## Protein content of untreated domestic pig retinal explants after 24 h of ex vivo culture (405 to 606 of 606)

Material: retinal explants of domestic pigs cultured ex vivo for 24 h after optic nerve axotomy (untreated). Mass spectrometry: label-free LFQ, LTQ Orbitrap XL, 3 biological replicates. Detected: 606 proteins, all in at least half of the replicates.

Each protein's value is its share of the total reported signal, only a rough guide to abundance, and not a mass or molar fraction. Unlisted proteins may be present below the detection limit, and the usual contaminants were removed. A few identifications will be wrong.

• CBX3 – Chromobox protein homolog 3 from Homo sapiens [240 ppm]
• OGDH – 2-oxoglutarate dehydrogenase complex component E1 from Homo sapiens [230 ppm]
• AHNAK – Neuroblast differentiation-associated protein AHNAK from Homo sapiens [230 ppm, seen in 2 of 3]
• MAT2A – S-adenosylmethionine synthase isoform type-2 from Homo sapiens [230 ppm]
• GALM – Galactose mutarotase from Sus scrofa [230 ppm]
• PSMA3 – Proteasome subunit alpha type-3 from Homo sapiens [230 ppm]
• LAP3 – Cytosol aminopeptidase from Sus scrofa [230 ppm, seen in 2 of 3]
• HADHA – Trifunctional enzyme subunit alpha, mitochondrial from Sus scrofa [230 ppm]
• HSPH1 – Heat shock protein 105 kDa from Homo sapiens [220 ppm]
• GCSH – Glycine cleavage system H protein, mitochondrial from Homo sapiens [220 ppm]
• ATP2A2 – Sarcoplasmic/endoplasmic reticulum calcium ATPase 2 from Sus scrofa [220 ppm]
• AP2M1 – AP-2 complex subunit mu from Homo sapiens [220 ppm]
• XPO1 – Exportin-1 from Homo sapiens [220 ppm]
• THOP1 – Thimet oligopeptidase from Sus scrofa [220 ppm]
• CYC1 – Cytochrome c1, heme protein, mitochondrial from Homo sapiens [210 ppm]
• FLNA – Filamin-A from Homo sapiens [210 ppm]
• VSNL1 – Visinin-like protein 1 from Homo sapiens [210 ppm]
• RPS14 – Small ribosomal subunit protein uS11 from Homo sapiens [210 ppm]
• PSAT1 – Phosphoserine aminotransferase from Homo sapiens [210 ppm]
• MYL12A/MYL12B/MYL9 – Myosin regulatory light chain 12A from Sus scrofa [210 ppm]
• RBBP4 – Histone-binding protein RBBP4 from Homo sapiens [210 ppm]
• NUDT21 – Cleavage and polyadenylation specificity factor subunit 5 from Homo sapiens [210 ppm]
• RPL27 – Large ribosomal subunit protein eL27 from Sus scrofa [210 ppm]
• GPM6B – Neuronal membrane glycoprotein M6-b from Homo sapiens [210 ppm]
• TUFM – Elongation factor Tu, mitochondrial from Homo sapiens [200 ppm, seen in 2 of 3]
• PA2G4 – Proliferation-associated protein 2G4 from Homo sapiens [200 ppm]
• ANXA6 – Annexin A6 from Homo sapiens [200 ppm]
• KPNB1 – Importin subunit beta-1 from Homo sapiens [200 ppm]
• PSME1 – Proteasome activator complex subunit 1 from Sus scrofa [200 ppm]
• PCBP1 – Poly(rC)-binding protein 1 from Homo sapiens [200 ppm]
• CAP1 – Adenylyl cyclase-associated protein 1 from Sus scrofa [190 ppm, seen in 2 of 3]
• SDHB – Succinate dehydrogenase [ubiquinone] iron-sulfur subunit, mitochondrial from Sus scrofa [190 ppm]
• ALYREF – THO complex subunit 4 from Homo sapiens [190 ppm]
• PREP – Prolyl endopeptidase from Sus scrofa [190 ppm]
• ANXA1 – Annexin A1 from Sus scrofa [190 ppm]
• ILF2 – Interleukin enhancer-binding factor 2 from Homo sapiens [190 ppm]
• VAT1L – Synaptic vesicle membrane protein VAT-1 homolog-like from Homo sapiens [190 ppm]
• CNDP2 – Cytosolic non-specific dipeptidase from Homo sapiens [190 ppm, seen in 2 of 3]
• VDAC3 – Non-selective voltage-gated ion channel VDAC3 from Sus scrofa [190 ppm]
• U2AF2 – Splicing factor U2AF 65 kDa subunit from Homo sapiens [190 ppm]
• STMN1 – Stathmin from Sus scrofa [190 ppm]
• RHOA/RHOC – Transforming protein RhoA from Homo sapiens [190 ppm, seen in 2 of 3]
• SLC6A9 – Sodium- and chloride-dependent glycine transporter 1 from Homo sapiens [190 ppm]
• RPS3 – Small ribosomal subunit protein uS3 from Sus scrofa [190 ppm]
• SERBP1 – SERPINE1 mRNA-binding protein 1 from Homo sapiens [190 ppm]
• SLC17A7 – Vesicular glutamate transporter 1 from Homo sapiens [190 ppm]
• ATP1A2 – Sodium/potassium-transporting ATPase subunit alpha-2 from Homo sapiens [180 ppm]
• PHB1 – Prohibitin 1 from Homo sapiens [180 ppm]
• ARPC1A – Actin-related protein 2/3 complex subunit 1A from Homo sapiens [180 ppm]
• DLG2/DLG1 – Disks large homolog 2 from Homo sapiens [180 ppm]
• PSMD1 – 26S proteasome non-ATPase regulatory subunit 1 from Homo sapiens [180 ppm]
• RPN2 – Dolichyl-diphosphooligosaccharide--protein glycosyltransferase subunit 2 from Sus scrofa [180 ppm, seen in 2 of 3]
• CPLX3 – Complexin-3 from Homo sapiens [180 ppm]
• TOMM70 – Mitochondrial import receptor subunit TOM70 from Homo sapiens [170 ppm]
• NAXE – NAD(P)H-hydrate epimerase from Sus scrofa [170 ppm]
• PSMB5 – Proteasome subunit beta type-5 from Homo sapiens [170 ppm]
• EIF1/EIF1B – Eukaryotic translation initiation factor 1 from Sus scrofa [170 ppm]
• ERP29 – Endoplasmic reticulum resident protein 29 from Homo sapiens [170 ppm]
• PSPC1 – Paraspeckle component 1 from Homo sapiens [170 ppm]
• SFXN1 – Sideroflexin-1 from Sus scrofa [170 ppm]
• CBR1 – Carbonyl reductase [NADPH] 1 from Sus scrofa [170 ppm]
• NAP1L1 – Nucleosome assembly protein 1-like 1 from Homo sapiens [170 ppm, seen in 2 of 3]
• PCBP2 – Poly(rC)-binding protein 2 from Homo sapiens [170 ppm]
• RAB3C – Ras-related protein Rab-3C from Homo sapiens [170 ppm]
• AKR1B1 – Aldo-keto reductase family 1 member B1 from Sus scrofa [170 ppm, seen in 2 of 3]
• NPTN – Neuroplastin from Homo sapiens [170 ppm, seen in 2 of 3]
• IMPA1 – Inositol monophosphatase 1 from Sus scrofa [160 ppm]
• AAK1 – AP2-associated protein kinase 1 from Sus scrofa [160 ppm]
• SRSF1 – Serine/arginine-rich splicing factor 1 from Sus scrofa [160 ppm]
• SNRPD3 – Small nuclear ribonucleoprotein Sm D3 from Homo sapiens [160 ppm]
• LMNB1 – Lamin-B1 from Homo sapiens [160 ppm]
• RPN1 – Dolichyl-diphosphooligosaccharide--protein glycosyltransferase subunit 1 from Sus scrofa [160 ppm]
• MYH9 – Myosin-9 from Homo sapiens [160 ppm]
• PNP – Purine nucleoside phosphorylase from Homo sapiens [160 ppm]
• NUDT5 – ADP-sugar pyrophosphatase from Homo sapiens [160 ppm]
• QDPR – Dihydropteridine reductase from Sus scrofa [160 ppm]
• AGL – Glycogen debranching enzyme from Homo sapiens [160 ppm, seen in 2 of 3]
• PSMA4 – Proteasome subunit alpha type-4 from Homo sapiens [160 ppm]
• RAB7A – Ras-related protein Rab-7a from Homo sapiens [160 ppm]
• ATP2B2 – Plasma membrane calcium-transporting ATPase 2 from Homo sapiens [160 ppm]
• AK2 – Adenylate kinase 2, mitochondrial from Homo sapiens [150 ppm]
• NSFL1C – NSFL1 cofactor p47 from Homo sapiens [150 ppm]
• VAPB – Vesicle-associated membrane protein-associated protein B from Sus scrofa [150 ppm, seen in 2 of 3]
• RPL23A – Large ribosomal subunit protein uL23 from Homo sapiens [150 ppm, seen in 2 of 3]
• NAPB – Beta-soluble NSF attachment protein from Homo sapiens [150 ppm]
• ACAT1 – Acetyl-CoA acetyltransferase, mitochondrial from Homo sapiens [150 ppm, seen in 2 of 3]
• SYNCRIP – Heterogeneous nuclear ribonucleoprotein Q from Homo sapiens [150 ppm, seen in 2 of 3]
• OXR1 – Oxidation resistance protein 1 from Homo sapiens [150 ppm]
• ACP1 – Low molecular weight phosphotyrosine protein phosphatase from Sus scrofa [150 ppm]
• ACTR3 – Actin-related protein 3 from Homo sapiens [140 ppm, seen in 2 of 3]
• ATP5PB – ATP synthase peripheral stalk subunit b, mitochondrial from Homo sapiens [140 ppm, seen in 2 of 3]
• NGFR – Tumor necrosis factor receptor superfamily member 16 from Homo sapiens [140 ppm]
• AARS1 – Alanine--tRNA ligase, cytoplasmic from Homo sapiens [140 ppm]
• ACYP1 – Acylphosphatase-1 from Sus scrofa [140 ppm, seen in 2 of 3]
• TAGLN – Transgelin from Homo sapiens [140 ppm, seen in 2 of 3]
• RPL6 – Large ribosomal subunit protein eL6 from Sus scrofa [140 ppm]
• UGP2 – UTP--glucose-1-phosphate uridylyltransferase from Sus scrofa [140 ppm]
• CTNNB1 – Catenin beta-1 from Homo sapiens [140 ppm]
• IDH1 – Isocitrate dehydrogenase [NADP] cytoplasmic from Homo sapiens [140 ppm]
• MT-CO1 – Cytochrome c oxidase subunit 1 from Sus scrofa [140 ppm, seen in 2 of 3]
• TMED9 – Transmembrane emp24 domain-containing protein 9 from Homo sapiens [130 ppm, seen in 2 of 3]
• SYNGR1 – Synaptogyrin-1 from Homo sapiens [130 ppm]
• MSI2 – RNA-binding protein Musashi homolog 2 from Homo sapiens [130 ppm]
• LMNB2 – Lamin-B2 from Homo sapiens [130 ppm]
• RPL14 – Large ribosomal subunit protein eL14 from Sus scrofa [130 ppm, seen in 2 of 3]
• PSIP1 – PC4 and SFRS1-interacting protein from Homo sapiens [120 ppm]
• DDAH1 – N(G),N(G)-dimethylarginine dimethylaminohydrolase 1 from Homo sapiens [120 ppm, seen in 2 of 3]
• EIF4H – Eukaryotic translation initiation factor 4H from Homo sapiens [120 ppm]
• PTPA – Serine/threonine-protein phosphatase 2A activator from Homo sapiens [120 ppm]
• ERP44 – Endoplasmic reticulum resident protein 44 from Homo sapiens [120 ppm]
• DCTN1 – Dynactin subunit 1 from Homo sapiens [120 ppm]
• MAP1A – Microtubule-associated protein 1A from Homo sapiens [120 ppm]
• CFL2 – Cofilin-2 from Sus scrofa [120 ppm, seen in 2 of 3]
• KIF5B – Kinesin-1 heavy chain from Homo sapiens [120 ppm]
• TIMM8A – Mitochondrial import inner membrane translocase subunit Tim8 A from Homo sapiens [120 ppm]
• VPS29 – Vacuolar protein sorting-associated protein 29 from Homo sapiens [120 ppm]
• PSMC2 – 26S proteasome regulatory subunit 7 from Homo sapiens [120 ppm]
• ATP1A1 – Sodium/potassium-transporting ATPase subunit alpha-1 from Sus scrofa [110 ppm, seen in 2 of 3]
• SEPTIN6 – Septin-6 from Homo sapiens [110 ppm, seen in 2 of 3]
• SLC44A2 – Choline transporter-like protein 2 from Sus scrofa [110 ppm, seen in 2 of 3]
• RANBP1 – Ran-specific GTPase-activating protein from Homo sapiens [110 ppm]
• PSMB6 – Proteasome subunit beta type-6 from Homo sapiens [110 ppm, seen in 2 of 3]
• PSMD3 – 26S proteasome non-ATPase regulatory subunit 3 from Homo sapiens [110 ppm]
• RTRAF – RNA transcription, translation and transport factor protein from Homo sapiens [110 ppm]
• SEPTIN11 – Septin-11 from Homo sapiens [110 ppm]
• MAOB – Amine oxidase [flavin-containing] B from Sus scrofa [100 ppm, seen in 2 of 3]
• VCL – Vinculin from Sus scrofa [100 ppm]
• PITPNA – Phosphatidylinositol transfer protein alpha isoform from Homo sapiens [100 ppm]
• SLC4A10/SLC4A8 – Sodium-driven chloride bicarbonate exchanger from Homo sapiens [100 ppm]
• USO1 – General vesicular transport factor p115 from Homo sapiens [100 ppm]
• CLIC1 – Chloride intracellular channel protein 1 from Homo sapiens [99 ppm, seen in 2 of 3]
• CTBP2 – C-terminal-binding protein 2 from Homo sapiens [99 ppm, seen in 2 of 3]
• FABP3 – Fatty acid-binding protein, heart from Homo sapiens [98 ppm]
• SLC25A13 – Electrogenic aspartate/glutamate antiporter SLC25A13, mitochondrial from Homo sapiens [97 ppm]
• RPL9 – Large ribosomal subunit protein uL6 from Homo sapiens [96 ppm, seen in 2 of 3]
• APEH – Acylamino-acid-releasing enzyme from Sus scrofa [96 ppm, seen in 2 of 3]
• PFDN2 – Prefoldin subunit 2 from Homo sapiens [95 ppm]
• MAPRE3 – Microtubule-associated protein RP/EB family member 3 from Homo sapiens [95 ppm, seen in 2 of 3]
• NDUFA13 – NADH dehydrogenase [ubiquinone] 1 alpha subcomplex subunit 13 from Homo sapiens [94 ppm, seen in 2 of 3]
• NCALD – Neurocalcin-delta from Homo sapiens [93 ppm]
• NONO – Non-POU domain-containing octamer-binding protein from Homo sapiens [93 ppm, seen in 2 of 3]
• CAVIN1 – Caveolae-associated protein 1 from Homo sapiens [92 ppm]
• RAB18 – Ras-related protein Rab-18 from Homo sapiens [91 ppm]
• CUL3 – Cullin-3 from Homo sapiens [91 ppm]
• CACNA2D2 – Voltage-dependent calcium channel subunit alpha-2/delta-2 from Homo sapiens [90 ppm]
• COPS2 – COP9 signalosome complex subunit 2 from Homo sapiens [87 ppm]
• FARSB – Phenylalanine--tRNA ligase beta subunit from Homo sapiens [87 ppm]
• SARNP – SAP domain-containing ribonucleoprotein from Homo sapiens [87 ppm, seen in 2 of 3]
• FAM98B – Protein FAM98B from Homo sapiens [86 ppm]
• PRMT1 – Protein arginine N-methyltransferase 1 from Homo sapiens [86 ppm]
• LUC7L2/LUC7L – Putative RNA-binding protein Luc7-like 2 from Homo sapiens [85 ppm, seen in 2 of 3]
• TMED10 – Transmembrane emp24 domain-containing protein 10 from Homo sapiens [84 ppm, seen in 2 of 3]
• GNAS – Guanine nucleotide-binding protein G(s) subunit alpha isoforms short from Sus scrofa [84 ppm, seen in 2 of 3]
• ELOB – Elongin-B from Homo sapiens [84 ppm, seen in 2 of 3]
• RPL10A – Large ribosomal subunit protein uL1 from Sus scrofa [83 ppm]
• PPME1 – Protein phosphatase methylesterase 1 from Homo sapiens [82 ppm]
• HSPA1L – Heat shock 70 kDa protein 1-like from Sus scrofa [81 ppm, seen in 2 of 3]
• RPS18 – Small ribosomal subunit protein uS13 from Sus scrofa [81 ppm]
• NEGR1 – Neuronal growth regulator 1 from Homo sapiens [79 ppm, seen in 2 of 3]
• PSMC1 – 26S proteasome regulatory subunit 4 from Homo sapiens [78 ppm, seen in 2 of 3]
• FUBP1 – Far upstream element-binding protein 1 from Homo sapiens [78 ppm]
• RPS16 – Small ribosomal subunit protein uS9 from Sus scrofa [76 ppm]
• ABHD6 – Monoacylglycerol lipase ABHD6 from Homo sapiens [75 ppm, seen in 2 of 3]
• AP2S1 – AP-2 complex subunit sigma from Homo sapiens [75 ppm]
• COPS4 – COP9 signalosome complex subunit 4 from Sus scrofa [75 ppm, seen in 2 of 3]
• PHYHD1 – Phytanoyl-CoA dioxygenase domain-containing protein 1 from Homo sapiens [74 ppm]
• CAPRIN1 – Caprin-1 from Homo sapiens [73 ppm, seen in 2 of 3]
• RUVBL1 – RuvB-like 1 from Homo sapiens [73 ppm]
• SEPTIN9 – Septin-9 from Homo sapiens [72 ppm]
• PFDN4 – Prefoldin subunit 4 from Homo sapiens [72 ppm]
• PDCD5 – Programmed cell death protein 5 from Homo sapiens [71 ppm]
• ACO1 – Cytoplasmic aconitate hydratase from Homo sapiens [70 ppm, seen in 2 of 3]
• PSMD2 – 26S proteasome non-ATPase regulatory subunit 2 from Homo sapiens [70 ppm]
• FDPS – Farnesyl pyrophosphate synthase from Homo sapiens [69 ppm, seen in 2 of 3]
• NUTF2 – Nuclear transport factor 2 from Homo sapiens [66 ppm, seen in 2 of 3]
• SCRN1 – Secernin-1 from Homo sapiens [66 ppm]
• TCEA1/TCEA2 – Transcription elongation factor A protein 1 from Homo sapiens [66 ppm, seen in 2 of 3]
• TARS1 – Threonine--tRNA ligase 1, cytoplasmic from Homo sapiens [65 ppm, seen in 2 of 3]
• ADD3 – Gamma-adducin from Homo sapiens [64 ppm, seen in 2 of 3]
• NANS – N-acetylneuraminate-9-phosphate synthase from Homo sapiens [64 ppm, seen in 2 of 3]
• PPP3CB/PPP3CA – Serine/threonine-protein phosphatase 2B catalytic subunit beta isoform from Homo sapiens [62 ppm, seen in 2 of 3]
• NDUFAB1 – Acyl carrier protein, mitochondrial from Homo sapiens [61 ppm]
• HYOU1 – Hypoxia up-regulated protein 1 from Homo sapiens [61 ppm, seen in 2 of 3]
• PSMB4 – Proteasome subunit beta type-4 from Sus scrofa [59 ppm, seen in 2 of 3]
• TLN2 – Talin-2 from Homo sapiens [58 ppm]
• KTN1 – Kinectin from Homo sapiens [57 ppm]
• INA – Alpha-internexin from Homo sapiens [54 ppm, seen in 2 of 3]
• GET3 – ATPase GET3 from Homo sapiens [54 ppm, seen in 2 of 3]
• PPT1 – Palmitoyl-protein thioesterase 1 from Homo sapiens [51 ppm, seen in 2 of 3]
• ARF6 – ADP-ribosylation factor 6 from Sus scrofa [50 ppm, seen in 2 of 3]
• PUF60 – Poly(U)-binding-splicing factor PUF60 from Homo sapiens [50 ppm, seen in 2 of 3]
• RPL13A/RPL13AP3 – Large ribosomal subunit protein uL13 from Sus scrofa [48 ppm, seen in 2 of 3]
• TWF1 – Twinfilin-1 from Homo sapiens [48 ppm, seen in 2 of 3]
• DNAJB1 – DnaJ homolog subfamily B member 1 from Homo sapiens [46 ppm, seen in 2 of 3]
• ACADL – Long-chain specific acyl-CoA dehydrogenase, mitochondrial from Sus scrofa [44 ppm, seen in 2 of 3]
• PRPSAP1 – Phosphoribosyl pyrophosphate synthase-associated protein 1 from Homo sapiens [42 ppm, seen in 2 of 3]
• PPP2R2A – Serine/threonine-protein phosphatase 2A 55 kDa regulatory subunit B alpha isoform from Sus scrofa [41 ppm, seen in 2 of 3]
• CNTN1 – Contactin-1 from Homo sapiens [40 ppm, seen in 2 of 3]
• EPS15L1 – Epidermal growth factor receptor substrate 15-like 1 from Homo sapiens [38 ppm, seen in 2 of 3]
• LIN7C – Protein lin-7 homolog C from Homo sapiens [35 ppm, seen in 2 of 3]
• SF3B1 – Splicing factor 3B subunit 1 from Homo sapiens [23 ppm, seen in 2 of 3]
• DLG4 – Disks large homolog 4 from Homo sapiens [23 ppm, seen in 2 of 3]